spr, Sepiapterin reductase in Xenopus tropicalis

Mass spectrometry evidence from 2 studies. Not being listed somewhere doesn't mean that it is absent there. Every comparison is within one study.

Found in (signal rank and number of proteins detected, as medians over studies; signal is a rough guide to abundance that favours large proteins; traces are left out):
- back skin; #760 of 2100 (1 study)
- embryo; #810 of 1900 (1 study)
- toe tip; #1200 of 2300 (1 study)
- toe tip with claw; #1300 of 2100 (1 study)

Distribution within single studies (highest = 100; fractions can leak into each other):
- back skin 100, toe tip 37, toe tip with claw 30

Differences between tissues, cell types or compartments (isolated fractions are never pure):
- clawless outer toe tips vs back skin — Xenopus tropicalis — 2.5× lower (n=3)
- clawed inner toe tips vs back skin — Xenopus tropicalis — 3.2× lower (n=3)